# Proteins in the high-speed pellet of PBS-soluble frontal cortex extract from people with Alzheimer's disease (1 to 181 of 1088)

Frozen frontal cortex (Brodmann area 8/9) from people with Alzheimer's disease was homogenized in phosphate-buffered saline. The soluble extract was then spun at 150,000 x g to sediment the oligomeric, seed-competent tau species that can template aggregation of normal tau. The proteins in this pellet were digested and measured by label-free mass spectrometry. The wider study asked whether differences in these tau species between patients relate to how quickly the disease progresses.

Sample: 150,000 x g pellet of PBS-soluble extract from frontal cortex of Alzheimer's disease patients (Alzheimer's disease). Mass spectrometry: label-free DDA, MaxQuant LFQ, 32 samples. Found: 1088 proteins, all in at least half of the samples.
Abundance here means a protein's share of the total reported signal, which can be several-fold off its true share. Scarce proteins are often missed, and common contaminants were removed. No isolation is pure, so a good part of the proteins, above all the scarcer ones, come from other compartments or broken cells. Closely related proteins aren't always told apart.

Hemoglobin subunit beta (HBB): 5.8%; Tubulin alpha-1A chain (TUBA1A): 4.7%, annotated in: cytoplasm and cytoskeleton; Actin, cytoplasmic 1 (ACTB): 4.3%, annotated in: cytoplasm and cytoskeleton; Clathrin heavy chain 1 (CLTC): 3.1%, annotated in: cytoplasmic vesicle membrane and membrane; Glial fibrillary acidic protein (GFAP): 2.7%, annotated in: cytoplasm; Glyceraldehyde-3-phosphate dehydrogenase (GAPDH): 2.6%, annotated in: cytoplasm and cytosol; Tubulin beta-2A chain (TUBB2A): 2.5%, annotated in: cytoplasm and cytoskeleton; Hemoglobin subunit alpha (HBA1): 2.4%; Dihydropyrimidinase-related protein 2 (DPYSL2): 2.2%, annotated in: cytoplasm and cytosol; Albumin (ALB): 1.9%, annotated in: secreted; Spectrin alpha chain, non-erythrocytic 1 (SPTAN1): 1.4%, annotated in: cytoplasm and cytoskeleton; Pyruvate kinase PKM (PKM): 1.3%, annotated in: cytoplasm and nucleus; Fructose-bisphosphate aldolase A (ALDOA): 1.2%, annotated in: cytoplasm and myofibril; Alpha-enolase (ENO1): 1.1%, annotated in: cytoplasm and cell membrane; Triosephosphate isomerase (TPI1): 1%, annotated in: cytoplasm; L-lactate dehydrogenase B chain (LDHB): 1%, annotated in: cytoplasm and mitochondrion; Dihydropyrimidinase-related protein 1 (CRMP1): 0.99%, annotated in: cytoplasm and cytoskeleton; Sodium/potassium-transporting ATPase subunit alpha-2 (ATP1A2): 0.96%, annotated in: membrane and cell membrane; Spectrin beta chain, non-erythrocytic 1 (SPTBN1): 0.94%, annotated in: cytoplasm and cytoskeleton; Phosphatidylethanolamine-binding protein 1 (PEBP1): 0.94%, annotated in: cytoplasm; Heat shock cognate 71 kDa protein (HSPA8): 0.94%, annotated in: cytoplasm and melanosome; Ubiquitin carboxyl-terminal hydrolase isozyme L1 (UCHL1): 0.87%, annotated in: cytoplasm and endoplasmic reticulum; Gamma-enolase (ENO2): 0.83%, annotated in: cytoplasm and cell membrane; 14-3-3 protein epsilon (YWHAE): 0.81%, annotated in: nucleus and cytoplasm; Tubulin beta-4B chain (TUBB4B): 0.75%, annotated in: cytoplasm and cytoskeleton; Fructose-bisphosphate aldolase C (ALDOC): 0.71%.
Glutamine synthetase (GLUL): 0.66%, annotated in: cytoplasm and cytosol; Ketimine reductase mu-crystallin (CRYM): 0.65%, annotated in: cytoplasm; Phosphoglycerate kinase 1 (PGK1): 0.65%, annotated in: cytoplasm and cytosol; Transketolase (TKT): 0.62%; Heat shock protein HSP 90-alpha (HSP90AA1): 0.62%, annotated in: nucleus and cytoplasm; Glycogen phosphorylase, brain form (PYGB): 0.62%; Creatine kinase B-type (CKB): 0.6%, annotated in: cytoplasm and cytosol; Glutamate dehydrogenase 1, mitochondrial (GLUD1/GLUD2): 0.57%, annotated in: mitochondrion and endoplasmic reticulum; Calmodulin-3 (CALM3/CALM2/CALM1): 0.55%, annotated in: cytoplasm and cytoskeleton; Syntaxin-binding protein 1 (STXBP1): 0.54%, annotated in: cytoplasm and cytosol; Peroxiredoxin-1 (PRDX1): 0.54%, annotated in: cytoplasm and melanosome; 14-3-3 protein zeta/delta (YWHAZ): 0.51%, annotated in: cytoplasm and melanosome; Cofilin-1 (CFL1): 0.49%, annotated in: nucleus and cytoplasm; Peptidyl-prolyl cis-trans isomerase A (PPIA): 0.48%, annotated in: cytoplasm and secreted; Malate dehydrogenase, cytoplasmic (MDH1): 0.47%, annotated in: cytoplasm and cytosol; Septin-7 (SEPTIN7): 0.47%, annotated in: cytoplasm and chromosome; N(G),N(G)-dimethylarginine dimethylaminohydrolase 1 (DDAH1): 0.46%; Synapsin-1 (SYN1): 0.45%, annotated in: synapse and Golgi; Tubulin beta-3 chain (TUBB3): 0.42%, annotated in: cytoplasm and cytoskeleton; AP-2 complex subunit alpha-1 (AP2A1): 0.41%, annotated in: cell membrane and membrane; AP-2 complex subunit beta (AP2B1): 0.41%, annotated in: cell membrane and membrane; Superoxide dismutase [Cu-Zn] (SOD1): 0.41%, annotated in: cytoplasm and nucleus; Rab GDP dissociation inhibitor alpha (GDI1): 0.4%, annotated in: cytoplasm and Golgi; Brain acid soluble protein 1 (BASP1): 0.39%, annotated in: cell membrane and cell projection; Septin-5 (SEPTIN5): 0.38%, annotated in: cytoplasm and cytoskeleton; Sodium/potassium-transporting ATPase subunit alpha-3 (ATP1A3): 0.38%, annotated in: cell membrane.
Aspartate aminotransferase, cytoplasmic (GOT1): 0.38%, annotated in: cytoplasm; Microtubule-associated protein 1B (MAP1B): 0.37%, annotated in: cytoplasm and cytoskeleton; Peroxiredoxin-2 (PRDX2): 0.35%, annotated in: cytoplasm; Microtubule-associated protein tau (MAPT): 0.35%, annotated in: cytoplasm and cytosol; Sodium/potassium-transporting ATPase subunit alpha-1 (ATP1A1): 0.34%, annotated in: cell membrane and basolateral cell membrane; Guanine nucleotide-binding protein G(I)/G(S)/G(T) subunit beta-1 (GNB1): 0.33%; Cytoplasmic dynein 1 heavy chain 1 (DYNC1H1): 0.33%, annotated in: cytoplasm and cytoskeleton; Tubulin alpha-1B chain (TUBA1B): 0.33%, annotated in: cytoplasm and cytoskeleton; Cullin-associated NEDD8-dissociated protein 1 (CAND1): 0.33%, annotated in: cytoplasm and nucleus; V-type proton ATPase catalytic subunit A (ATP6V1A): 0.32%, annotated in: cytoplasm and cytosol; Guanine nucleotide-binding protein G(o) subunit alpha (GNAO1): 0.31%, annotated in: cell membrane and membrane; Neuromodulin (GAP43): 0.31%, annotated in: cell membrane and cell projection; Microtubule-associated protein 2 (MAP2): 0.3%, annotated in: cytoplasm and cytoskeleton; Haptoglobin (HP): 0.3%, annotated in: secreted; Myelin basic protein (MBP): 0.29%, annotated in: myelin membrane and nucleus; Excitatory amino acid transporter 2 (SLC1A2): 0.29%, annotated in: cell membrane; Septin-11 (SEPTIN11): 0.28%, annotated in: cytoplasm and cytoskeleton; Dihydropyrimidinase-related protein 5 (DPYSL5): 0.27%, annotated in: cytoplasm; Transitional endoplasmic reticulum ATPase (VCP): 0.27%, annotated in: cytoplasm and cytosol; Myelin proteolipid protein (PLP1): 0.27%, annotated in: cell membrane and myelin membrane; Septin-2 (SEPTIN2): 0.27%, annotated in: cytoplasm and cytoskeleton; Heat shock 70 kDa protein 1A (HSPA1A/HSPA1B): 0.27%, annotated in: cytoplasm and nucleus; Thymosin beta-4 (TMSB4X): 0.25%, annotated in: cytoplasm and cytoskeleton; Aspartate aminotransferase, mitochondrial (GOT2): 0.25%, annotated in: mitochondrion and cell membrane; Vimentin (VIM): 0.24%, annotated in: cytoplasm and cytoskeleton; AP-2 complex subunit mu (AP2M1): 0.24%, annotated in: cell membrane and membrane.
Immunoglobulin heavy constant gamma 1 (IGHG1): 0.23%, annotated in: secreted and cell membrane; Tubulin alpha-4A chain (TUBA4A): 0.23%, annotated in: cytoplasm and cytoskeleton; V-type proton ATPase subunit B, brain isoform (ATP6V1B2): 0.23%, annotated in: apical cell membrane and melanosome; Parkinson disease protein 7 (PARK7): 0.23%, annotated in: cell membrane and cytoplasm; Alpha-2-macroglobulin (A2M): 0.22%, annotated in: secreted; Phosphoglycerate mutase 1 (PGAM1): 0.22%; Peroxiredoxin-6 (PRDX6): 0.22%, annotated in: cytoplasm and lysosome; Glucose-6-phosphate isomerase (GPI): 0.22%, annotated in: cytoplasm and secreted; Actin, alpha cardiac muscle 1 (ACTC1/ACTA1): 0.22%, annotated in: cytoplasm and cytoskeleton; L-lactate dehydrogenase A chain (LDHA): 0.21%, annotated in: cytoplasm; Ubiquitin-ribosomal protein eS31 fusion protein (RPS27A/UBB/UBC): 0.21%, annotated in: cytoplasm and nucleus; Protein kinase C and casein kinase substrate in neurons protein 1 (PACSIN1): 0.2%, annotated in: cytoplasm and cell projection; Excitatory amino acid transporter 1 (SLC1A3): 0.2%, annotated in: cell membrane; Gelsolin (GSN): 0.2%, annotated in: cytoplasm and cytoskeleton; Elongation factor 1-alpha 2 (EEF1A2): 0.2%, annotated in: endoplasmic reticulum; Malate dehydrogenase, mitochondrial (MDH2): 0.2%, annotated in: mitochondrion; Aconitate hydratase, mitochondrial (ACO2): 0.2%, annotated in: mitochondrion; Adenosine 5'-monophosphoramidase HINT1 (HINT1): 0.2%, annotated in: cytoplasm and nucleus; Clathrin light chain B (CLTB): 0.2%, annotated in: cytoplasmic vesicle membrane and membrane; Sodium/potassium-transporting ATPase subunit beta-1 (ATP1B1): 0.2%, annotated in: cell membrane and apical cell membrane; Alpha-synuclein (SNCA): 0.19%, annotated in: cytoplasm and membrane; 14-3-3 protein gamma (YWHAG): 0.19%, annotated in: cytoplasm and cytosol; Tubulin beta-4A chain (TUBB4A): 0.18%, annotated in: cytoplasm and cytoskeleton; Microtubule-associated protein 1A (MAP1A): 0.18%, annotated in: cytoplasm and cytoskeleton; Acyl-CoA-binding protein (DBI): 0.18%, annotated in: endoplasmic reticulum and Golgi; Hexokinase-1 (HK1): 0.17%, annotated in: mitochondrion and cytoplasm.
Dihydropteridine reductase (QDPR): 0.17%; ATP synthase F(1) complex subunit beta, mitochondrial (ATP5F1B): 0.17%, annotated in: mitochondrion; Platelet-activating factor acetylhydrolase IB subunit beta (PAFAH1B1): 0.17%, annotated in: cytoplasm and cytoskeleton; ATP-dependent 6-phosphofructokinase, muscle type (PFKM): 0.16%, annotated in: cytoplasm; Cytoplasmic FMR1-interacting protein 2 (CYFIP2): 0.16%, annotated in: cytoplasm and nucleus; Synapsin-2 (SYN2): 0.16%, annotated in: synapse; Heat shock 70 kDa protein 4 (HSPA4): 0.16%, annotated in: cytoplasm; Glucose 1,6-bisphosphate synthase (PGM2L1): 0.16%, annotated in: cytoplasm and cytosol; Syntaxin-1B (STX1B): 0.16%, annotated in: membrane and nucleus; Synaptotagmin-1 (SYT1): 0.16%, annotated in: cytoplasmic vesicle and secretory vesicle membrane; Protein S100-B (S100B): 0.16%, annotated in: cytoplasm and nucleus; Protein phosphatase 3 catalytic subunit alpha (PPP3CA): 0.15%, annotated in: cytoplasm and cell membrane; Plectin (PLEC): 0.15%, annotated in: cytoplasm and cytoskeleton; AP-2 complex subunit alpha-2 (AP2A2): 0.15%, annotated in: cell membrane and membrane; Neural cell adhesion molecule 1 (NCAM1): 0.15%, annotated in: cell membrane and secreted; Clathrin light chain A (CLTA): 0.14%, annotated in: cytoplasmic vesicle membrane and membrane; 14-3-3 protein beta/alpha (YWHAB): 0.14%, annotated in: cytoplasm and melanosome; Nck-associated protein 1 (NCKAP1): 0.14%, annotated in: cell membrane and cell projection; Mitogen-activated protein kinase 1 (MAPK1): 0.14%, annotated in: cytoplasm and cytoskeleton; 2',3'-cyclic-nucleotide 3'-phosphodiesterase (CNP): 0.14%, annotated in: membrane and melanosome; Immunoglobulin kappa constant (IGKC): 0.14%, annotated in: secreted and cell membrane; Dihydropyrimidinase-related protein 3 (DPYSL3): 0.13%, annotated in: cytoplasm and cell projection; Myristoylated alanine-rich C-kinase substrate (MARCKS): 0.13%, annotated in: cell membrane and cytoplasm; Heat shock protein HSP 90-beta (HSP90AB1): 0.13%, annotated in: cytoplasm and melanosome; Tubulin polymerization-promoting protein (TPPP): 0.13%, annotated in: Golgi and cytoplasm; 60 kDa heat shock protein, mitochondrial (HSPD1): 0.13%, annotated in: mitochondrion.
Astrocytic phosphoprotein PEA-15 (PEA15): 0.13%, annotated in: cytoplasm; Annexin A5 (ANXA5): 0.13%; Contactin-1 (CNTN1): 0.13%, annotated in: cell membrane; Secernin-1 (SCRN1): 0.13%, annotated in: cytoplasm; Cysteine and glycine-rich protein 1 (CSRP1): 0.13%, annotated in: nucleus; Glutathione S-transferase P (GSTP1): 0.13%, annotated in: cytoplasm and mitochondrion; Guanine deaminase (GDA): 0.13%; Carbonic anhydrase 1 (CA1): 0.12%, annotated in: cytoplasm; Heat shock protein 105 kDa (HSPH1): 0.12%, annotated in: cytoplasm; Aldehyde dehydrogenase, mitochondrial (ALDH2): 0.12%, annotated in: mitochondrion; Puromycin-sensitive aminopeptidase (NPEPPS): 0.12%, annotated in: cytoplasm and cytosol; Annexin A6 (ANXA6): 0.12%, annotated in: cytoplasm and melanosome; Septin-8 (SEPTIN8): 0.12%, annotated in: cytoplasm and cytoskeleton; Reticulon-1 (RTN1): 0.11%, annotated in: endoplasmic reticulum and Golgi; Calcium/calmodulin-dependent protein kinase type II subunit alpha (CAMK2A): 0.11%, annotated in: synapse and postsynaptic density; GTP-binding nuclear protein Ran (RAN): 0.11%, annotated in: nucleus and cytoplasm; ATP synthase F(1) complex subunit alpha, mitochondrial (ATP5F1A): 0.11%, annotated in: mitochondrion and cell membrane; Serotransferrin (TF): 0.11%, annotated in: secreted; Hemoglobin subunit delta (HBD): 0.11%; Dynamin-1 (DNM1): 0.11%, annotated in: cell membrane and membrane; Fascin (FSCN1): 0.11%, annotated in: cytoplasm and cytosol; Beta-synuclein (SNCB): 0.11%, annotated in: cytoplasm; Microtubule-associated protein 6 (MAP6): 0.11%, annotated in: cytoplasm and cytoskeleton; Tropomyosin alpha-3 chain (TPM3): 0.11%, annotated in: cytoplasm and cytoskeleton; Calcineurin subunit B type 1 (PPP3R1): 0.1%, annotated in: cytoplasm and cytosol; S-adenosylhomocysteine hydrolase-like protein 1 (AHCYL1): 0.1%, annotated in: endoplasmic reticulum and cytoplasm.
Prosaposin (PSAP): 0.1%, annotated in: lysosome and secreted; Vesicle-associated membrane protein 2 (VAMP2): 0.1%, annotated in: cytoplasmic vesicle and secretory vesicle; Galectin-1 (LGALS1): 0.1%, annotated in: secreted and extracellular space; Neuronal membrane glycoprotein M6-a (GPM6A): 0.1%, annotated in: cell membrane and cell projection; Versican core protein (VCAN): 0.1%, annotated in: secreted and extracellular space; V-type proton ATPase 116 kDa subunit a 1 (ATP6V0A1): 0.1%, annotated in: cytoplasmic vesicle and clathrin-coated vesicle membrane; Neurochondrin (NCDN): 0.1%, annotated in: cytoplasm and cytosol; Carbonic anhydrase 2 (CA2): 0.1%, annotated in: cytoplasm and cell membrane; Transgelin-3 (TAGLN3): 0.098%; 14-3-3 protein theta (YWHAQ): 0.098%, annotated in: cytoplasm; Leukotriene A-4 hydrolase (LTA4H): 0.097%, annotated in: cytoplasm; Alpha-crystallin B chain (CRYAB): 0.096%, annotated in: cytoplasm and nucleus; Sorcin (SRI): 0.096%, annotated in: cytoplasm and sarcoplasmic reticulum membrane; Protein-L-isoaspartate(D-aspartate) O-methyltransferase (PCMT1): 0.096%, annotated in: cytoplasm and cytosol; Fibrinogen gamma chain (FGG): 0.095%, annotated in: secreted; Fatty acid synthase (FASN): 0.095%, annotated in: cytoplasm and melanosome; Methylmalonate-semialdehyde/malonate-semialdehyde dehydrogenase [acylating], mitochondrial (ALDH6A1): 0.095%, annotated in: mitochondrion; Gamma-synuclein (SNCG): 0.094%, annotated in: cytoplasm and perinuclear region; Alpha-aminoadipic semialdehyde dehydrogenase (ALDH7A1): 0.094%, annotated in: cytoplasm and cytosol; Amphiphysin (AMPH): 0.094%, annotated in: cytoplasmic vesicle and secretory vesicle; Serine/threonine-protein phosphatase 2A 65 kDa regulatory subunit A alpha isoform (PPP2R1A): 0.094%, annotated in: cytoplasm and nucleus; Synaptophysin (SYP): 0.091%, annotated in: cytoplasmic vesicle and secretory vesicle; Band 4.1-like protein 3 (EPB41L3): 0.091%, annotated in: cytoplasm and cytoskeleton; Stathmin (STMN1): 0.091%, annotated in: cytoplasm and cytoskeleton; Aquaporin-4 (AQP4): 0.089%, annotated in: cell membrane and basolateral cell membrane.

Cytoskeletal proteins (tubulins, actin, spectrins) and glycolytic enzymes rank high. Clathrin heavy chain and both large AP-2 adaptor subunits also appear, which fits coated vesicles sedimenting at high speed. Astrocyte proteins such as GFAP, glutamine synthetase and aldolase C are prominent, and hemoglobin and albumin come from blood retained in the post-mortem tissue. Values are each protein's share of the total measured protein signal, not absolute amounts.